# rpoE Probable DNA-directed RNA polymerase subunit delta in Staphylococcus aureus

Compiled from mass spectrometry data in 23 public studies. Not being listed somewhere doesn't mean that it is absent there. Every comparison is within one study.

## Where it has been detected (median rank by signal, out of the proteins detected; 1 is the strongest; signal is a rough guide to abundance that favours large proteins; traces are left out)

cultured cells: rank 310 of 1300 (21 studies, middle half 220 to 440)

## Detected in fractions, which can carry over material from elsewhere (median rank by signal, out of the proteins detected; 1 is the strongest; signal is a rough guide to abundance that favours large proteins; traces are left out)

cultured cells, cell surface: rank 210 of 750 (1 study)
cultured cells, culture medium: rank 320 of 1400 (1 study)

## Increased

Staphylococcus aureus Newman cells recovered from titanium discs after 24 h; nanopillar surface NW-850-5 vs smooth titanium control surface: 2.4x (n=3)
Staphylococcus aureus USA300 JE2 strains grown in Mueller-Hinton broth; monensin-resistant mutant 2 vs susceptible parent strain: 1.3x (n=2)
Staphylococcus aureus USA300 JE2 strains grown in Mueller-Hinton broth; monensin-resistant mutant 4 vs susceptible parent strain: 1.4x (n=2)

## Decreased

Staphylococcus aureus USA300 JE2 strains grown in Mueller-Hinton broth; monensin-resistant mutant 3 vs susceptible parent strain: 1.6x (n=2)
Staphylococcus aureus NCTC 8325 cultures in stationary growth phase; 3.13 µM I16 vs DMSO, stationary phase: 1.6x (n=3)
Staphylococcus aureus JE2 (MRSA) cultures grown on agar; growth on bovine serum vs growth on BHI: 2.3x (n=5)
Staphylococcus aureus JE2 (MRSA) cultures grown on agar; growth in milk vs growth on BHI: 8.8x (n=5)
Staphylococcus aureus JE2 (MRSA) cultures grown on agar; growth in milk vs growth on bovine serum: 3.7x (n=5)